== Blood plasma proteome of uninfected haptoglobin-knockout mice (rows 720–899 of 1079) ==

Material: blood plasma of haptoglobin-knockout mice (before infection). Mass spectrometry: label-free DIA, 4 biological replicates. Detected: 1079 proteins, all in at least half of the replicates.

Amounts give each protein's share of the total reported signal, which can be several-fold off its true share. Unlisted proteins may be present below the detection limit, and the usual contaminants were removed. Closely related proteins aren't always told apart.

• Actin-related protein 2/3 complex subunit 1B (Arpc1b) [Q9WV32]; 2.7 ppm
• T-complex protein 1 subunit delta (Cct4) [P80315]; 2.7 ppm, detected in 3 of 4
• Pantetheinase (Vnn1) [Q9Z0K8]; 2.6 ppm, detected in 3 of 4
• Nuclear transport factor 2 (Nutf2) [P61971]; 2.6 ppm, detected in 2 of 4
• Stress-induced-phosphoprotein 1 (Stip1) [Q60864]; 2.6 ppm
• Eukaryotic translation initiation factor 2 subunit 1 (Eif2s1) [Q6ZWX6]; 2.6 ppm, detected in 3 of 4
• Non-selective voltage-gated ion channel VDAC1 (Vdac1) [Q60932]; 2.6 ppm, detected in 3 of 4
• Programmed cell death 6-interacting protein (Pdcd6ip) [Q9WU78]; 2.6 ppm
• CYFIP-related Rac1 interactor B (Cyrib) [Q921M7]; 2.6 ppm
• m7GpppX diphosphatase (Dcps) [Q9DAR7]; 2.6 ppm
• Phosphopentomutase (Pgm2) [Q7TSV4]; 2.5 ppm, detected in 3 of 4
• ATPase GET3 (Get3) [O54984]; 2.5 ppm, detected in 3 of 4
• Proliferation-associated protein 2G4 (Pa2g4) [P50580]; 2.5 ppm
• Heterogeneous nuclear ribonucleoproteins A2/B1 (Hnrnpa2b1) [O88569]; 2.5 ppm
• C-1-tetrahydrofolate synthase, cytoplasmic (Mthfd1) [Q922D8]; 2.5 ppm
• Cadherin-2 (Cdh2) [P15116]; 2.5 ppm
• Odorant-binding protein 1b (Obp1b) [A2AEP0]; 2.5 ppm
• Glutamate--cysteine ligase catalytic subunit (Gclc) [P97494]; 2.5 ppm
• Ubiquitin carboxyl-terminal hydrolase 14 (Usp14) [Q9JMA1]; 2.5 ppm
• Immunoglobulin kappa variable 4-57 (Igkv4-57) [A0A0A6YYE7]; 2.5 ppm
• Lipoprotein lipase (Lpl) [P11152]; 2.5 ppm
• Gamma-interferon-inducible lysosomal thiol reductase (Ifi30) [Q9ESY9]; 2.5 ppm
• 26S proteasome non-ATPase regulatory subunit 9 (Psmd9) [Q9CR00]; 2.5 ppm, detected in 3 of 4
• Proprotein convertase subtilisin/kexin type 9 (Pcsk9) [Q80W65]; 2.4 ppm
• Aconitate hydratase, mitochondrial (Aco2) [Q99KI0]; 2.4 ppm, detected in 3 of 4
• Progranulin (Grn) [P28798]; 2.4 ppm
• Poly(rC)-binding protein 1 (Pcbp1) [P60335]; 2.4 ppm
• Isopentenyl-diphosphate Delta-isomerase 1 (Idi1) [P58044]; 2.4 ppm
• 26S proteasome non-ATPase regulatory subunit 5 (Psmd5) [Q8BJY1]; 2.4 ppm
• Eukaryotic peptide chain release factor subunit 1 (Etf1) [Q8BWY3]; 2.3 ppm, detected in 3 of 4
• T-complex protein 1 subunit beta (Cct2) [P80314]; 2.3 ppm
• N-acetylneuraminate-9-phosphate synthase (Nans) [Q99J77]; 2.3 ppm
• Glia-derived nexin (Serpine2) [Q07235]; 2.3 ppm
• Dihydrolipoyllysine-residue succinyltransferase component of 2-oxoglutarate dehydrogenase complex, mitochondrial (Dlst) [Q9D2G2]; 2.3 ppm, detected in 3 of 4
• Myosin regulatory light polypeptide 9 (Myl9) [Q9CQ19]; 2.3 ppm, detected in 3 of 4
• Tubulin beta-3 chain (Tubb3) [Q9ERD7]; 2.3 ppm
• Charged multivesicular body protein 4b (Chmp4b) [Q9D8B3]; 2.3 ppm
• 14-3-3 protein gamma (Ywhag) [P61982]; 2.3 ppm
• 26S proteasome regulatory subunit 6A (Psmc3) [O88685]; 2.3 ppm
• Galactokinase (Galk1) [Q9R0N0]; 2.2 ppm
• Low molecular weight phosphotyrosine protein phosphatase (Acp1) [Q9D358]; 2.2 ppm, detected in 2 of 4
• N-fatty-acyl-amino acid synthase/hydrolase PM20D1 (Pm20d1) [Q8C165]; 2.2 ppm
• Nucleosome assembly protein 1-like 1 (Nap1l1) [P28656]; 2.2 ppm
• Fumarylacetoacetase (Fah) [P35505]; 2.2 ppm
• Aldehyde dehydrogenase, cytosolic 1 (Aldh1a7) [O35945]; 2.2 ppm, detected in 3 of 4
• Hepatocyte growth factor receptor (Met) [P16056]; 2.2 ppm
• Carboxylic ester hydrolase (Ces2g) [E9PV38]; 2.2 ppm
• Retinoic acid receptor responder protein 2 (Rarres2) [Q9DD06]; 2.1 ppm
• Serine/threonine-protein phosphatase PP1-alpha catalytic subunit (Ppp1ca) [P62137]; 2.1 ppm
• Small ribosomal subunit protein eS10 (Rps10) [P63325]; 2.1 ppm
• Trem-like transcript 1 protein (Treml1) [Q8K558]; 2.1 ppm
• Puromycin-sensitive aminopeptidase (Npepps) [Q11011]; 2.1 ppm, detected in 3 of 4
• Heparan N-sulfatase (Sgsh) [Q9EQ08]; 2.1 ppm
• Cadherin-17 (Cdh17) [Q9R100]; 2.1 ppm
• Small ribosomal subunit protein uS5 (Rps2) [P25444]; 2.1 ppm
• Small nuclear ribonucleoprotein Sm D3 (Snrpd3) [P62320]; 2.1 ppm
• Out at first protein homolog (Oaf) [Q8QZR4]; 2.1 ppm, detected in 2 of 4
• Leucine-rich repeat-containing protein 59 (Lrrc59) [Q922Q8]; 2.1 ppm, detected in 2 of 4
• Delta-aminolevulinic acid dehydratase (Alad) [P10518]; 2.1 ppm, detected in 3 of 4
• Nicotinate phosphoribosyltransferase (Naprt) [Q8CC86]; 2 ppm, detected in 3 of 4
• Follistatin-related protein 1 (Fstl1) [Q62356]; 2 ppm
• GTP-binding protein (Ifi47) [Q61635]; 2 ppm, detected in 3 of 4
• Nidogen-1 (Nid1) [P10493]; 2 ppm
• Argininosuccinate synthase (Ass1) [P16460]; 2 ppm, detected in 3 of 4
• Endoplasmic reticulum resident protein 29 (Erp29) [P57759]; 2 ppm
• Cell growth regulator with EF hand domain protein 1 (Cgref1) [Q8R1U2]; 2 ppm, detected in 2 of 4
• Small ribosomal subunit protein eS19 (Rps19) [Q9CZX8]; 2 ppm, detected in 3 of 4
• 26S proteasome non-ATPase regulatory subunit 13 (Psmd13) [Q9WVJ2]; 2 ppm, detected in 3 of 4
• Ganglioside GM2 activator (Gm2a) [Q60648]; 1.9 ppm
• AP-2 complex subunit mu (Ap2m1) [P84091]; 1.9 ppm
• Sorbitol dehydrogenase (Sord) [Q64442]; 1.9 ppm
• Immunoglobulin kappa variable 14-130 (Igkv14-130) [A0A075B5J7]; 1.9 ppm, detected in 3 of 4
• 26S proteasome non-ATPase regulatory subunit 2 (Psmd2) [Q8VDM4]; 1.9 ppm
• Ubiquitin-like protein NEDD8 (Nedd8) [P29595]; 1.9 ppm, detected in 2 of 4
• Vacuolar protein sorting-associated protein 35 (Vps35) [Q9EQH3]; 1.9 ppm
• Protein phosphatase 1 regulatory subunit 7 (Ppp1r7) [Q3UM45]; 1.9 ppm
• Metalloproteinase inhibitor 2 (Timp2) [P25785]; 1.9 ppm
• DNA damage-binding protein 1 (Ddb1) [Q3U1J4]; 1.9 ppm
• Epididymis-specific alpha-mannosidase (Man2b2) [O54782]; 1.8 ppm
• COP9 signalosome complex subunit 1 (Gps1) [Q99LD4]; 1.8 ppm, detected in 3 of 4
• Guanine nucleotide-binding protein G(I)/G(S)/G(T) subunit beta-2 (Gnb2) [P62880]; 1.8 ppm
• Importin subunit beta-1 (Kpnb1) [P70168]; 1.8 ppm
• AP-1 complex subunit beta-1 (Ap1b1) [O35643]; 1.8 ppm
• Multimerin-1 (Mmrn1) [B2RPV6]; 1.8 ppm
• Adenylate kinase isoenzyme 1 (Ak1) [Q9R0Y5]; 1.8 ppm
• Ras-related protein Rab-14 (Rab14) [Q91V41]; 1.8 ppm, detected in 3 of 4
• Eukaryotic translation initiation factor 5 (Eif5) [P59325]; 1.8 ppm
• Threonine--tRNA ligase 1, cytoplasmic (Tars1) [Q9D0R2]; 1.8 ppm
• ATP-dependent 6-phosphofructokinase, liver type (Pfkl) [P12382]; 1.8 ppm
• T-complex protein 1 subunit zeta (Cct6a) [P80317]; 1.8 ppm
• Vesicle-fusing ATPase (Nsf) [P46460]; 1.8 ppm
• Microtubule-associated protein RP/EB family member 1 (Mapre1) [Q61166]; 1.8 ppm
• 26S proteasome regulatory subunit 6B (Psmc4) [P54775]; 1.8 ppm, detected in 3 of 4
• EH domain-containing protein 3 (Ehd3) [Q9QXY6]; 1.7 ppm
• Glutamine--tRNA ligase (Qars1) [Q8BML9]; 1.7 ppm, detected in 3 of 4
• Polyunsaturated fatty acid lipoxygenase ALOX12 (Alox12) [P39655]; 1.7 ppm
• Eukaryotic translation initiation factor 3 subunit C (Eif3c) [Q8R1B4]; 1.7 ppm
• Large ribosomal subunit protein uL10 (Rplp0) [P14869]; 1.7 ppm
• Cytoplasmic dynein 1 heavy chain 1 (Dync1h1) [Q9JHU4]; 1.7 ppm
• ATP-citrate synthase (Acly) [Q91V92]; 1.7 ppm, detected in 3 of 4
• Kinesin-1 heavy chain (Kif5b) [Q61768]; 1.7 ppm, detected in 2 of 4
• Eukaryotic translation initiation factor 3 subunit J-A (Eif3j1/Eif3j2) [Q3UGC7]; 1.7 ppm, detected in 3 of 4
• Serine/threonine-protein phosphatase PP1-beta catalytic subunit (Ppp1cb) [P62141]; 1.7 ppm, detected in 3 of 4
• Serum amyloid A-1 protein (Saa1) [P05366]; 1.7 ppm, detected in 3 of 4
• Cytokine receptor common subunit gamma (Il2rg) [P34902]; 1.7 ppm
• Annexin A7 (Anxa7) [Q07076]; 1.7 ppm, detected in 2 of 4
• Creatine kinase S-type, mitochondrial (Ckmt2) [Q6P8J7]; 1.7 ppm
• Glutathione S-transferase Mu 5 (Gstm5) [P48774]; 1.7 ppm, detected in 3 of 4
• Glycogen phosphorylase, brain form (Pygb) [Q8CI94]; 1.7 ppm
• Elongation factor 1-delta (Eef1d) [P57776]; 1.7 ppm
• Myosin-14 (Myh14) [Q6URW6]; 1.6 ppm, detected in 2 of 4
• Immunoglobulin heavy variable 1-49 (Ighv1-49) [A0A075B5V9]; 1.6 ppm, detected in 2 of 4
• Small ribosomal subunit protein eS17 (Rps17) [P63276]; 1.6 ppm
• Lysine--tRNA ligase (Kars1) [Q99MN1]; 1.6 ppm, detected in 2 of 4
• 26S proteasome regulatory subunit 7 (Psmc2) [P46471]; 1.6 ppm
• Protein disulfide-isomerase A6 (Pdia6) [Q922R8]; 1.6 ppm, detected in 3 of 4
• Nucleosome assembly protein 1-like 4 (Nap1l4) [Q78ZA7]; 1.6 ppm
• Glutamate dehydrogenase 1, mitochondrial (Glud1) [P26443]; 1.6 ppm
• 5'(3')-deoxyribonucleotidase, cytosolic type (Nt5c) [Q9JM14]; 1.6 ppm
• Integrin alpha-2 (Itga2) [Q62469]; 1.6 ppm
• Fatty acid-binding protein, heart (Fabp3) [P11404]; 1.6 ppm, detected in 2 of 4
• Galectin-3-binding protein (Lgals3bp) [Q07797]; 1.6 ppm
• Malignant T-cell-amplified sequence 1 (Mcts1) [Q9DB27]; 1.6 ppm, detected in 2 of 4
• Importin-5 (Ipo5) [Q8BKC5]; 1.5 ppm
• Small ribosomal subunit protein eS8 (Rps8) [P62242]; 1.5 ppm
• Alpha-centractin (Actr1a) [P61164]; 1.5 ppm, detected in 3 of 4
• Beta-hexosaminidase subunit beta (Hexb) [P20060]; 1.5 ppm, detected in 2 of 4
• Dipeptidyl peptidase 1 (Ctsc) [P97821]; 1.5 ppm, detected in 3 of 4
• Protein RCC2 (Rcc2) [Q8BK67]; 1.5 ppm
• Adenylosuccinate lyase (Adsl) [P54822]; 1.5 ppm
• Glia maturation factor beta (Gmfb) [Q9CQI3]; 1.5 ppm
• Xaa-Pro aminopeptidase 1 (Xpnpep1) [Q6P1B1]; 1.5 ppm
• Phospholipase A1 member A (Pla1a) [Q8VI78]; 1.5 ppm
• Heterogeneous nuclear ribonucleoprotein U (Hnrnpu) [Q8VEK3]; 1.5 ppm, detected in 2 of 4
• Integrin alpha-IIb (Itga2b) [Q9QUM0]; 1.4 ppm, detected in 2 of 4
• 26S proteasome non-ATPase regulatory subunit 11 (Psmd11) [Q8BG32]; 1.4 ppm, detected in 3 of 4
• Immunoglobulin heavy variable V1-9 (Ighv1-9) [A0A075B5T9]; 1.4 ppm, detected in 3 of 4
• Dolichyl-diphosphooligosaccharide--protein glycosyltransferase subunit 1 (Rpn1) [Q91YQ5]; 1.4 ppm, detected in 3 of 4
• 60 kDa heat shock protein, mitochondrial (Hspd1) [P63038]; 1.4 ppm, detected in 3 of 4
• Mitogen-activated protein kinase 1 (Mapk1) [P63085]; 1.4 ppm, detected in 2 of 4
• Putative ATP-dependent RNA helicase Pl10 (D1Pas1) [P16381]; 1.4 ppm
• Small ribosomal subunit protein eS12 (Rps12) [P63323]; 1.4 ppm
• Spectrin alpha chain, non-erythrocytic 1 (Sptan1) [P16546]; 1.4 ppm
• Tryptophan--tRNA ligase, cytoplasmic (Wars1) [P32921]; 1.4 ppm, detected in 3 of 4
• Mast cell protease-11 (Prss34) [Q80UR4]; 1.4 ppm, detected in 3 of 4
• CD109 antigen (Cd109) [Q8R422]; 1.4 ppm
• Hepatoma-derived growth factor (Hdgf) [P51859]; 1.3 ppm
• Thimet oligopeptidase (Thop1) [Q8C1A5]; 1.3 ppm, detected in 3 of 4
• Chloride intracellular channel protein 4 (Clic4) [Q9QYB1]; 1.3 ppm
• Neural cell adhesion molecule L1 (L1cam) [P11627]; 1.3 ppm
• eIF5-mimic protein 2 (Bzw1) [Q9CQC6]; 1.3 ppm
• Retinol-binding protein 1 (Rbp1) [Q00915]; 1.3 ppm, detected in 2 of 4
• Importin subunit alpha-4 (Kpna3) [O35344]; 1.3 ppm
• Septin-9 (Septin9) [Q80UG5]; 1.3 ppm
• Osteopontin (Spp1) [P10923]; 1.3 ppm, detected in 3 of 4
• Ezrin (Ezr) [P26040]; 1.3 ppm, detected in 3 of 4
• Isochorismatase domain-containing protein 1 (Isoc1) [Q91V64]; 1.3 ppm
• GTPase NRas (Nras/Kras) [P08556]; 1.2 ppm, detected in 2 of 4
• Copine-3 (Cpne3) [Q8BT60]; 1.2 ppm
• Cytoplasmic aconitate hydratase (Aco1) [P28271]; 1.2 ppm
• Chymopasin (Ctrl) [Q9ER05]; 1.2 ppm
• Glutamate--cysteine ligase regulatory subunit (Gclm) [O09172]; 1.2 ppm, detected in 2 of 4
• D-3-phosphoglycerate dehydrogenase (Phgdh) [Q61753]; 1.2 ppm, detected in 3 of 4
• Large ribosomal subunit protein uL14 (Rpl23) [P62830]; 1.2 ppm, detected in 3 of 4
• cAMP-dependent protein kinase catalytic subunit alpha (Prkaca) [P05132]; 1.2 ppm, detected in 3 of 4
• Small ribosomal subunit protein eS25 (Rps25) [P62852]; 1.2 ppm, detected in 2 of 4
• Tubulin--tyrosine ligase-like protein 12 (Ttll12) [Q3UDE2]; 1.1 ppm, detected in 3 of 4
• Unconventional myosin-Ic (Myo1c) [Q9WTI7]; 1.1 ppm, detected in 2 of 4
• Glycine--tRNA ligase (Gars1) [Q9CZD3]; 1.1 ppm
• Trifunctional purine biosynthetic protein adenosine-3 (Gart) [Q64737]; 1.1 ppm
• 26S proteasome non-ATPase regulatory subunit 3 (Psmd3) [P14685]; 1.1 ppm, detected in 3 of 4
• Mannose-1-phosphate guanylyltransferase catalytic subunit beta (Gmppb) [Q8BTZ7]; 1.1 ppm, detected in 3 of 4
• Proteasome activator complex subunit 3 (Psme3) [P61290]; 1.1 ppm, detected in 3 of 4
• High mobility group protein B2 (Hmgb2) [P30681]; 1.1 ppm, detected in 2 of 4
• Exostosin-2 (Ext2) [P70428]; 1.1 ppm
• Cellular retinoic acid-binding protein 1 (Crabp1) [P62965]; 1 ppm
• Acyl-protein thioesterase 2 (Lypla2) [Q9WTL7]; 1 ppm, detected in 3 of 4
• MLV-related proviral Env polyprotein (P10404); 1 ppm
• NSFL1 cofactor p47 (Nsfl1c) [Q9CZ44]; 1 ppm, detected in 2 of 4
• Acetyl-CoA acetyltransferase, cytosolic (Acat2) [Q8CAY6]; 1 ppm, detected in 2 of 4